**Drosophila melanogaster noi Splicing factor 3A subunit 3**

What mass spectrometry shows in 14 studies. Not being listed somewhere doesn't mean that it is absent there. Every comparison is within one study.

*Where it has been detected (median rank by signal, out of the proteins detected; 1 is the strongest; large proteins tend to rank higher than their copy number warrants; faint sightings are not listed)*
- S2R+ cells  no. 1500 of 4200 (1 study)
- preblastoderm embryo extract  no. 1400 of 2500 (1 study)
- head  no. 2600 of 5300 (3 studies, 1400 to 2800)
- prepupa  no. 3000 of 6900 (1 study)
- whole body  no. 3000 of 4900 (2 studies, 2200 to 3800)
- larva  no. 3200 of 5100 (2 studies, 2800 to 3600)
- testis  no. 4000 of 5700 (1 study)

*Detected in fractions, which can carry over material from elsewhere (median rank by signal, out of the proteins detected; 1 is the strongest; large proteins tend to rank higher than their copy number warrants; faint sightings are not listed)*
- embryo, nucleus  no. 360 of 3600 (1 study)
- Kc167 cells, nucleus  no. 620 of 3600 (1 study)
- L2-4 cells, final pellet  no. 620 of 3300 (1 study)

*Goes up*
- dissected guts of adult female Drosophila melanogaster; P. entomophila infection (16 h) vs uninfected: 1.7-fold (n=5)

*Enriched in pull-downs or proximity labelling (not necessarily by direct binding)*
- oligo-dT polyA+ RNA pull-downs from Drosophila S2 cells; UV crosslinked vs non-crosslinked: 29-fold (n=3)
- oligo-dT polyA+ RNA pull-downs from Drosophila S2 cells; formaldehyde crosslinked vs non-crosslinked: 5.4-fold (n=3)